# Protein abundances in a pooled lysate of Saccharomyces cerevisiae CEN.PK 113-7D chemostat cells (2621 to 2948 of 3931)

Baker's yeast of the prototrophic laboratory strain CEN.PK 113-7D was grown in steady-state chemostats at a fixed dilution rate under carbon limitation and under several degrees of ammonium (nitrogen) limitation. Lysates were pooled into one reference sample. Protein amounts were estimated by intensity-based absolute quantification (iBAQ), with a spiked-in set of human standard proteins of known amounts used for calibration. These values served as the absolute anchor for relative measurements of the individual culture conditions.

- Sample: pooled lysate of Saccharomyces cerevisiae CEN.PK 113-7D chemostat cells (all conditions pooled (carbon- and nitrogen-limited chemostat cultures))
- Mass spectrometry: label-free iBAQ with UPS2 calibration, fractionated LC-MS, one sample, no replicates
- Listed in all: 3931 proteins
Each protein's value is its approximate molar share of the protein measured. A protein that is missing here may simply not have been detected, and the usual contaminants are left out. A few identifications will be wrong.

2621. GYP1 – GTPase-activating protein GYP1  3.7 ppm
2622. VPS16 – Vacuolar protein sorting-associated protein 16  3.7 ppm
2623. AKL1 – Serine/threonine-protein kinase AKL1  3.7 ppm
2624. KXD1 – Biogenesis of lysosome-related organelles complex 1 subunit KXD1  3.7 ppm
2625. UBP10 – Ubiquitin carboxyl-terminal hydrolase 10  3.7 ppm
2626. DCG1 – Protein DCG1  3.7 ppm
2627. EGH1 – Ergosteryl-beta-glucosidase  3.7 ppm
2628. ALG14 – UDP-N-acetylglucosamine transferase subunit ALG14  3.7 ppm
2629. YAK1 – Dual specificity protein kinase YAK1  3.7 ppm
2630. DPH6 – Diphthine--ammonia ligase  3.7 ppm
2631. YCR023C – Major facilitator superfamily domain-containing protein YCR023C  3.6 ppm
2632. SAL1 – Truncated non-functional calcium-binding mitochondrial carrier SAL1-1  3.6 ppm
2633. SNF6 – Transcription regulatory protein SNF6  3.6 ppm
2634. UBP12 – Ubiquitin carboxyl-terminal hydrolase 12  3.6 ppm
2635. SET5 – Histone-lysine N-methyltransferase SET5  3.6 ppm
2636. HEM4 – Uroporphyrinogen-III synthase  3.6 ppm
2637. RCM1 – 25S rRNA (cytosine(2278)-C(5))-methyltransferase  3.6 ppm
2638. BCS1 – Mitochondrial chaperone BCS1  3.6 ppm
2639. PSP2 – Protein PSP2  3.6 ppm
2640. SYF1 – Pre-mRNA-splicing factor SYF1  3.6 ppm
2641. FYV10 – GID complex subunit 9  3.6 ppm
2642. BRR1 – Pre-mRNA-splicing factor BRR1  3.6 ppm
2643. GRR1 – SCF E3 ubiquitin ligase complex F-box protein GRR1  3.6 ppm
2644. LPX1 – Peroxisomal membrane protein LPX1  3.6 ppm
2645. TMS1 – Membrane protein TMS1  3.6 ppm
2646. CRG1 – Probable S-adenosylmethionine-dependent methyltransferase CRG1  3.6 ppm
2647. VMA7 – V-type proton ATPase subunit F  3.6 ppm
2648. PXP1 – 2-hydroxyacyl-CoA lyase  3.6 ppm
2649. TAO3 – Cell morphogenesis protein PAG1  3.6 ppm
2650. NVJ2 – Nucleus-vacuole junction protein 2  3.6 ppm
2651. TEA1 – TY1 enhancer activator  3.6 ppm
2652. SRB4 – Mediator of RNA polymerase II transcription subunit 17  3.6 ppm
2653. PAR32 – Protein PAR32  3.6 ppm
2654. ASK10 – Activator of SKN7 protein 10  3.6 ppm
2655. IKS1 – Probable serine/threonine-protein kinase IKS1  3.6 ppm
2656. IOC2 – ISWI one complex protein 2  3.6 ppm
2657. MEF2 – Ribosome-releasing factor 2, mitochondrial  3.6 ppm
2658. FTR1 – Plasma membrane iron permease  3.5 ppm
2659. ECM30 – Protein ECM30  3.5 ppm
2660. PDR15 – ATP-dependent permease PDR15  3.5 ppm
2661. PCL7 – PHO85 cyclin-7  3.5 ppm
2662. NST1 – Stress response protein NST1  3.5 ppm
2663. DSS1 – Exoribonuclease II, mitochondrial  3.5 ppm
2664. ISC1 – Inositol phosphosphingolipids phospholipase C  3.5 ppm
2665. PSH1 – RING finger protein PSH1  3.5 ppm
2666. DEP1 – Transcriptional regulatory protein DEP1  3.5 ppm
2667. GAT1 – Transcriptional regulatory protein GAT1  3.5 ppm
2668. TFC7 – Transcription factor tau 55 kDa subunit  3.5 ppm
2669. ALG3 – Dol-P-Man:Man(5)GlcNAc(2)-PP-Dol alpha-1,3-mannosyltransferase  3.5 ppm
2670. PAH1 – Phosphatidic acid phosphohydrolase 1  3.5 ppm
2671. UGA2 – Succinate-semialdehyde dehydrogenase [NADP(+)]  3.5 ppm
2672. PRP21 – Pre-mRNA-splicing factor PRP21  3.5 ppm
2673. TRF5 – Poly(A) RNA polymerase protein 1  3.5 ppm
2674. CBP4 – Assembly factor CBP4  3.4 ppm
2675. NSP1 – Nucleoporin NSP1  3.4 ppm
2676. VTA1 – Vacuolar protein sorting-associated protein VTA1  3.4 ppm
2677. RPD3 – Histone deacetylase RPD3  3.4 ppm
2678. COG8 – Conserved oligomeric Golgi complex subunit 8  3.4 ppm
2679. HLJ1 – Protein HLJ1  3.4 ppm
2680. PRP28 – Pre-mRNA-splicing ATP-dependent RNA helicase PRP28  3.4 ppm
2681. VAM6 – Vacuolar morphogenesis protein 6  3.4 ppm
2682. TYR1 – Prephenate dehydrogenase [NADP(+)]  3.4 ppm
2683. TFB6 – General transcription and DNA repair factor IIH subunit TFB6  3.4 ppm
2684. SLG1 – Protein SLG1  3.4 ppm
2685. MSK1 – Lysine--tRNA ligase, mitochondrial  3.4 ppm
2686. LOA1 – Lysophosphatidic acid:oleoyl-CoA acyltransferase 1  3.4 ppm
2687. LMO1 – ELMO family protein LMO1  3.4 ppm
2688. OKP1 – Inner kinetochore subunit OKP1  3.4 ppm
2689. MSC2 – Probable zinc transporter MSC2  3.4 ppm
2690. HSK3 – DASH complex subunit HSK3  3.3 ppm
2691. GIS4 – Protein GIS4  3.3 ppm
2692. CHS2 – Chitin synthase 2  3.3 ppm
2693. YIL001W – Ankyrin repeat-containing protein YIL001W  3.3 ppm
2694. PPN1 – Endopolyphosphatase  3.3 ppm
2695. SWC4 – SWR1-complex protein 4  3.3 ppm
2696. NCS2 – Cytoplasmic tRNA 2-thiolation protein 2  3.3 ppm
2697. RAD52 – DNA repair and recombination protein RAD52  3.3 ppm
2698. VPS36 – Vacuolar protein-sorting-associated protein 36  3.3 ppm
2699. AGP1 – General amino acid permease AGP1  3.3 ppm
2700. ERG24 – Delta(14)-sterol reductase ERG24  3.3 ppm
2701. YBR225W – Uncharacterized protein YBR225W  3.3 ppm
2702. IPI1 – Pre-rRNA-processing protein IPI1  3.3 ppm
2703. VPS52 – Vacuolar protein sorting-associated protein 52  3.3 ppm
2704. TRS130 – Trafficking protein particle complex II-specific subunit 130  3.3 ppm
2705. ACF2 – Glucan endo-1,3-beta-D-glucosidase 2  3.3 ppm
2706. BNI5 – Bud neck protein 5  3.3 ppm
2707. PXR1 – Protein PXR1  3.3 ppm
2708. ELM1 – Serine/threonine-protein kinase ELM1  3.3 ppm
2709. HRD3 – ERAD-associated E3 ubiquitin-protein ligase component HRD3  3.3 ppm
2710. TIM22 – Mitochondrial import inner membrane translocase subunit TIM22  3.2 ppm
2711. FAR3 – Factor arrest protein 3  3.2 ppm
2712. RNT1 – Ribonuclease 3  3.2 ppm
2713. ATG7 – Ubiquitin-like modifier-activating enzyme ATG7  3.2 ppm
2714. NGG1 – SAGA complex subunit NGG1  3.2 ppm
2715. IMA1 – Oligo-1,6-glucosidase IMA1  3.2 ppm
2716. TRS85 – Trafficking protein particle complex III-specific subunit 85  3.2 ppm
2717. RBK1 – Ribokinase  3.2 ppm
2718. MMT1 – Mitochondrial metal transporter 1  3.2 ppm
2719. AI1 – Putative COX1/OXI3 intron 1 protein  3.2 ppm
2720. RSM10 – Small ribosomal subunit protein uS10m  3.2 ppm
2721. MTF1 – Mitochondrial transcription factor 1  3.2 ppm
2722. CWH43 – Protein CWH43  3.2 ppm
2723. SNF12 – Transcription regulatory protein SNF12  3.2 ppm
2724. TAT1 – Valine/tyrosine/tryptophan amino-acid permease 1  3.2 ppm
2725. YSP3 – Subtilisin-like protease 3  3.2 ppm
2726. CCM1 – Mitochondrial 15S rRNA processing factor CCM1  3.2 ppm
2727. SNF2 – Transcription regulatory protein SNF2  3.2 ppm
2728. YOR1 – Oligomycin resistance ATP-dependent permease YOR1  3.2 ppm
2729. FOB1 – DNA replication fork-blocking protein FOB1  3.2 ppm
2730. YKL187C – Uncharacterized protein YKL187C  3.1 ppm
2731. YTP1 – Protein YTP1  3.1 ppm
2732. URK1 – Uridine kinase  3.1 ppm
2733. PPH3 – Serine/threonine-protein phosphatase 4 catalytic subunit  3.1 ppm
2734. LAC1 – Ceramide synthase LAC1  3.1 ppm
2735. TPT1 – tRNA 2'-phosphotransferase  3.1 ppm
2736. IZH1 – ADIPOR-like receptor IZH1  3.1 ppm
2737. CHS1 – Chitin synthase 1  3.1 ppm
2738. ATG4 – Cysteine protease ATG4  3.1 ppm
2739. YGR117C – Uncharacterized protein YGR117C  3.1 ppm
2740. EXG2 – Glucan 1,3-beta-glucosidase 2  3.1 ppm
2741. SET2 – Histone-lysine N-methyltransferase, H3 lysine-36 specific  3.1 ppm
2742. DHR2 – Probable ATP-dependent RNA helicase DHR2  3.1 ppm
2743. MRX5 – MIOREX complex component 5  3.1 ppm
2744. PMT7 – Probable dolichyl-phosphate-mannose--protein mannosyltransferase 7  3.1 ppm
2745. ASM4 – Nucleoporin ASM4  3.1 ppm
2746. PEX31 – Peroxisomal membrane protein PEX31  3.1 ppm
2747. RNA15 – mRNA 3'-end-processing protein RNA15  3.1 ppm
2748. MED11 – Mediator of RNA polymerase II transcription subunit 11  3.1 ppm
2749. OSM1 – Fumarate reductase 2  3.1 ppm
2750. SEN34 – tRNA-splicing endonuclease subunit SEN34  3.1 ppm
2751. DRE2 – Fe-S cluster assembly protein DRE2  3 ppm
2752. UBX7 – UBX domain-containing protein 7  3 ppm
2753. ARH1 – Probable NADPH:adrenodoxin oxidoreductase, mitochondrial  3 ppm
2754. CHS3 – Chitin synthase 3  3 ppm
2755. ORC6 – Origin recognition complex subunit 6  3 ppm
2756. PET18 – Protein PET18  3 ppm
2757. NUT2 – Mediator of RNA polymerase II transcription subunit 10  3 ppm
2758. SEC16 – COPII coat assembly protein SEC16  3 ppm
2759. VHR1 – Transcription factor VHR1  3 ppm
2760. YRF1-1 – Y' element ATP-dependent helicase protein 1 copy 1  3 ppm
2761. MDY2 – Ubiquitin-like protein MDY2  3 ppm
2762. RIC1 – Guanine nucleotide exchange factor subunit RIC1  3 ppm
2763. PTC5 – [Pyruvate dehydrogenase [acetyl-transferring]]-phosphatase 1, mitochondrial  3 ppm
2764. VHR2 – Transcription factor VHR2  3 ppm
2765. LCP5 – U3 small nucleolar ribonucleoprotein protein LCP5  3 ppm
2766. AME1 – Inner kinetochore subunit AME1  3 ppm
2767. SYG1 – Protein SYG1  3 ppm
2768. AIP1 – Actin-interacting protein 1  3 ppm
2769. TPC1 – Mitochondrial thiamine pyrophosphate carrier 1  3 ppm
2770. GTR1 – GTP-binding protein GTR1  3 ppm
2771. YTA6 – Probable 26S proteasome subunit YTA6  3 ppm
2772. SWA2 – Auxilin-like clathrin uncoating factor SWA2  3 ppm
2773. RIT1 – tRNA A64-2'-O-ribosylphosphate transferase  3 ppm
2774. PRP39 – Pre-mRNA-processing factor 39  3 ppm
2775. MPT5 – Suppressor protein MPT5  3 ppm
2776. THP2 – THO complex subunit THP2  3 ppm
2777. BTS1 – Geranylgeranyl pyrophosphate synthase BTS1  3 ppm
2778. VAM7 – Vacuolar morphogenesis protein 7  3 ppm
2779. GID7 – GID complex subunit 7  2.9 ppm
2780. TOP1 – DNA topoisomerase 1  2.9 ppm
2781. ALG2 – Alpha-1,3/1,6-mannosyltransferase ALG2  2.9 ppm
2782. RAD7 – DNA repair protein RAD7  2.9 ppm
2783. MKK1 – MAP kinase kinase MKK1/SSP32  2.9 ppm
2784. RPO41 – DNA-directed RNA polymerase, mitochondrial  2.9 ppm
2785. BOL1 – BolA-like protein 1  2.9 ppm
2786. YIL077C – PUP1 protein homolog  2.9 ppm
2787. EXO84 – Exocyst complex component EXO84  2.9 ppm
2788. RFM1 – Repression factor of MSEs protein 1  2.9 ppm
2789. PIH1 – Protein interacting with Hsp90 1  2.9 ppm
2790. ERD1 – Protein ERD1  2.9 ppm
2791. GDE1 – Glycerophosphocholine phosphodiesterase GDE1  2.9 ppm
2792. GPM3 – Phosphoglycerate mutase 3  2.9 ppm
2793. MRX10 – MIOREX complex component 10  2.9 ppm
2794. RSM22 – Ribosome assembly protein RSM22, mitochondrial  2.9 ppm
2795. GCN5 – Histone acetyltransferase GCN5  2.9 ppm
2796. VID28 – GID complex subunit 5  2.8 ppm
2797. MRS3 – Mitochondrial RNA-splicing protein MRS3  2.8 ppm
2798. YGR122W – Uncharacterized protein YGR122W  2.8 ppm
2799. CCL1 – Cyclin CCL1  2.8 ppm
2800. TFA2 – Transcription initiation factor IIE subunit beta  2.8 ppm
2801. RXT2 – Transcriptional regulatory protein RXT2  2.8 ppm
2802. REF2 – RNA end formation protein 2  2.8 ppm
2803. REX3 – RNA exonuclease 3  2.8 ppm
2804. NMD2 – Nonsense-mediated mRNA decay protein 2  2.8 ppm
2805. PEX30 – Peroxisomal membrane protein PEX30  2.8 ppm
2806. GTS1 – Protein GTS1  2.8 ppm
2807. YPT10 – GTP-binding protein YPT10  2.8 ppm
2808. YRF1-7 – Y' element ATP-dependent helicase protein 1 copy 7  2.8 ppm
2809. TGL3 – Triacylglycerol lipase 3  2.8 ppm
2810. RCF1 – Respiratory supercomplex factor 1, mitochondrial  2.8 ppm
2811. MAD1 – Spindle assembly checkpoint component MAD1  2.8 ppm
2812. YDR109C – D-ribulokinase YDR109C  2.8 ppm
2813. TCB2 – Tricalbin-2  2.8 ppm
2814. RAD18 – Postreplication repair E3 ubiquitin-protein ligase RAD18  2.8 ppm
2815. ADA2 – SAGA complex subunit ADA2  2.7 ppm
2816. PRP8 – Pre-mRNA-splicing factor 8  2.7 ppm
2817. BUD6 – Bud site selection protein 6  2.7 ppm
2818. UTP13 – U3 small nucleolar RNA-associated protein 13  2.7 ppm
2819. CNE1 – Calnexin homolog  2.7 ppm
2820. SCC2 – Sister chromatid cohesion protein 2  2.7 ppm
2821. SFK1 – Protein SFK1  2.7 ppm
2822. TRM10 – tRNA (guanine(9)-N1)-methyltransferase  2.7 ppm
2823. ALT2 – Inactive alanine aminotransferase  2.7 ppm
2824. HIM1 – Protein HIM1  2.7 ppm
2825. CIN8 – Kinesin-like protein CIN8  2.7 ppm
2826. BOI2 – BEM1-interacting protein 2  2.7 ppm
2827. KTD1 – Protein-toxin resistance protein KTD1  2.7 ppm
2828. IDS2 – IME2-dependent-signaling protein  2.7 ppm
2829. SNC2 – Synaptobrevin homolog 2  2.7 ppm
2830. THI6 – Thiamine biosynthetic bifunctional enzyme  2.7 ppm
2831. ITC1 – Imitation switch two complex protein 1  2.7 ppm
2832. SOV1 – Protein SOV1, mitochondrial  2.7 ppm
2833. INP54 – Phosphatidylinositol 4,5-bisphosphate 5-phosphatase INP54  2.7 ppm
2834. SEN1 – Helicase SEN1  2.7 ppm
2835. TFC3 – Transcription factor tau 138 kDa subunit  2.7 ppm
2836. RKM5 – Ribosomal lysine N-methyltransferase 5  2.7 ppm
2837. FMP25 – Protein FMP25, mitochondrial  2.7 ppm
2838. MSS18 – Protein MSS18  2.7 ppm
2839. AEP2 – ATPase expression protein 2, mitochondrial  2.7 ppm
2840. BUD23 – 18S rRNA (guanine(1575)-N(7))-methyltransferase  2.7 ppm
2841. BCH2 – Protein BCH2  2.7 ppm
2842. SPC25 – Kinetochore protein SPC25  2.7 ppm
2843. BRL1 – Nucleus export protein BRL1  2.7 ppm
2844. NUF2 – Kinetochore protein NUF2  2.7 ppm
2845. KOG1 – Target of rapamycin complex 1 subunit KOG1  2.7 ppm
2846. MOT2 – General negative regulator of transcription subunit 4  2.7 ppm
2847. SCY1 – Protein kinase-like protein SCY1  2.6 ppm
2848. TRM9 – tRNA (carboxymethyluridine(34)-5-O)-methyltransferase  2.6 ppm
2849. BUD32 – EKC/KEOPS complex subunit BUD32  2.6 ppm
2850. VAM3 – Syntaxin VAM3  2.6 ppm
2851. ATG18 – Autophagy-related protein 18  2.6 ppm
2852. CNM67 – Chaotic nuclear migration protein 67  2.6 ppm
2853. NBP35 – Cytosolic Fe-S cluster assembly factor NBP35  2.6 ppm
2854. MME1 – Mitochondrial magnesium exporter 1  2.6 ppm
2855. NHA1 – Na(+)/H(+) antiporter  2.6 ppm
2856. NUM1 – Nuclear migration protein NUM1  2.6 ppm
2857. MRS4 – Mitochondrial RNA-splicing protein MRS4  2.6 ppm
2858. EKI1 – Ethanolamine kinase  2.6 ppm
2859. RHO4 – GTP-binding protein RHO4  2.6 ppm
2860. POF1 – Nicotinamide mononucleotide adenylyltransferase  2.6 ppm
2861. OSH3 – Oxysterol-binding protein homolog 3  2.6 ppm
2862. YCK1 – Casein kinase I homolog 1  2.6 ppm
2863. HDA2 – HDA1 complex subunit 2  2.6 ppm
2864. SMC1 – Structural maintenance of chromosomes protein 1  2.6 ppm
2865. PFY1 – Profilin  2.6 ppm
2866. ERV41 – ER-derived vesicles protein ERV41  2.6 ppm
2867. DSC3 – DSC E3 ubiquitin ligase complex subunit 3  2.6 ppm
2868. ATG3 – Autophagy-related protein 3  2.6 ppm
2869. TUB4 – Tubulin gamma chain  2.6 ppm
2870. PEX2 – Peroxisomal biogenesis factor 2  2.6 ppm
2871. ARK1 – Actin-regulating kinase 1  2.6 ppm
2872. GEF1 – Anion/proton exchange transporter GEF1  2.6 ppm
2873. YLR001C – FAS1 domain-containing protein YLR001C  2.6 ppm
2874. TEX1 – Protein TEX1  2.6 ppm
2875. DOG2 – 2-deoxyglucose-6-phosphate phosphatase 2  2.5 ppm
2876. GRS2 – Glycine--tRNA ligase 2  2.5 ppm
2877. RIM20 – pH-response regulator protein palA/RIM20  2.5 ppm
2878. MSB3 – GTPase-activating protein GYP3  2.5 ppm
2879. ATG22 – Autophagy-related protein 22  2.5 ppm
2880. NPR1 – Nitrogen permease reactivator protein  2.5 ppm
2881. NIT2 – Deaminated glutathione amidase  2.5 ppm
2882. WHI5 – G1-specific transcriptional repressor WHI5  2.5 ppm
2883. FRE1 – Ferric/cupric reductase transmembrane component 1  2.5 ppm
2884. PIB1 – E3 ubiquitin-protein ligase PIB1  2.5 ppm
2885. MIL1 – Probable lipase MIL1  2.5 ppm
2886. GYP5 – GTPase-activating protein GYP5  2.5 ppm
2887. BPT1 – Bile pigment transporter 1  2.5 ppm
2888. NPR3 – Nitrogen permease regulator 3  2.5 ppm
2889. GRX8 – Glutaredoxin-8  2.5 ppm
2890. BUR2 – Protein BUR2  2.5 ppm
2891. HEM25 – Mitochondrial glycine transporter  2.5 ppm
2892. EXO70 – Exocyst complex component EXO70  2.5 ppm
2893. VBA4 – Vacuolar basic amino acid transporter 4  2.5 ppm
2894. COX16 – Cytochrome c oxidase assembly protein COX16, mitochondrial  2.5 ppm
2895. SET3 – SET domain-containing protein 3  2.5 ppm
2896. ATG20 – Autophagy-related protein 20  2.5 ppm
2897. RUD3 – GRIP domain-containing protein RUD3  2.5 ppm
2898. MSE1 – Glutamate--tRNA ligase, mitochondrial  2.5 ppm
2899. YLR407W – Uncharacterized protein YLR407W  2.5 ppm
2900. CAB5 – Dephospho-CoA kinase CAB5  2.5 ppm
2901. RMI1 – RecQ-mediated genome instability protein 1  2.4 ppm
2902. CTM1 – Cytochrome c lysine N-methyltransferase 1  2.4 ppm
2903. PCL8 – PHO85 cyclin-8  2.4 ppm
2904. AGC1 – Mitochondrial aspartate-glutamate transporter AGC1  2.4 ppm
2905. SNU56 – 56 kDa U1 small nuclear ribonucleoprotein component  2.4 ppm
2906. SNO4 – Probable glutathione-independent glyoxalase SNO4  2.4 ppm
2907. SHE3 – SWI5-dependent HO expression protein 3  2.4 ppm
2908. TIF34 – Eukaryotic translation initiation factor 3 subunit I  2.4 ppm
2909. MDJ2 – Mitochondrial DnaJ homolog 2  2.4 ppm
2910. PKC1 – Protein kinase C-like 1  2.4 ppm
2911. POP4 – RNases MRP/P 32.9 kDa subunit  2.4 ppm
2912. RSE1 – Pre-mRNA-splicing factor RSE1  2.4 ppm
2913. PSP1 – Protein PSP1  2.4 ppm
2914. GIR2 – Protein GIR2  2.4 ppm
2915. DDP1 – Diphosphoinositol polyphosphate phosphohydrolase DDP1  2.4 ppm
2916. SEC8 – Exocyst complex component SEC8  2.4 ppm
2917. CTK1 – CTD kinase subunit alpha  2.4 ppm
2918. IML1 – Vacuolar membrane-associated protein IML1  2.4 ppm
2919. AMD2 – Probable amidase  2.4 ppm
2920. ENA1 – Sodium/potassium exporting P-type ATPase 1  2.4 ppm
2921. SRL2 – Protein SRL2  2.4 ppm
2922. INA17 – Inner membrane assembly complex subunit 17  2.4 ppm
2923. YLR108C – BTB/POZ domain-containing protein YLR108C  2.3 ppm
2924. RTR1 – RNA polymerase II subunit B1 CTD phosphatase RTR1  2.3 ppm
2925. PET309 – Mitochondrial COX1 translation regulator PET309  2.3 ppm
2926. TEL2 – Telomere length regulation protein TEL2  2.3 ppm
2927. HAL9 – Halotolerance protein 9  2.3 ppm
2928. AXL1 – Putative protease AXL1  2.3 ppm
2929. GLG2 – Glycogenin-2  2.3 ppm
2930. RPB4 – DNA-directed RNA polymerase II subunit RPB4  2.3 ppm
2931. POT1 – 3-ketoacyl-CoA thiolase, peroxisomal  2.3 ppm
2932. TTI1 – TEL2-interacting protein 1  2.3 ppm
2933. STE20 – Serine/threonine-protein kinase STE20  2.3 ppm
2934. YCS4 – Condensin complex subunit 1  2.3 ppm
2935. DOM34 – Protein DOM34  2.3 ppm
2936. RAT1 – 5'-3' exoribonuclease 2  2.3 ppm
2937. ULP1 – Ubiquitin-like-specific protease 1  2.3 ppm
2938. ATG9 – Autophagy-related protein 9  2.3 ppm
2939. CSG2 – Mannosyl phosphorylinositol ceramide synthase regulatory protein CSG2  2.3 ppm
2940. USO1 – Intracellular protein transport protein USO1  2.3 ppm
2941. UPS1 – Protein UPS1, mitochondrial  2.3 ppm
2942. YAE1 – Protein YAE1  2.3 ppm
2943. MRP21 – Small ribosomal subunit protein bS21m  2.3 ppm
2944. CTF8 – Chromosome transmission fidelity protein 8  2.3 ppm
2945. RTT107 – Regulator of Ty1 transposition protein 107  2.3 ppm
2946. SED4 – Putative guanine nucleotide-exchange factor SED4  2.3 ppm
2947. ATG1 – Serine/threonine-protein kinase ATG1  2.3 ppm
2948. SLF1 – Protein SLF1  2.3 ppm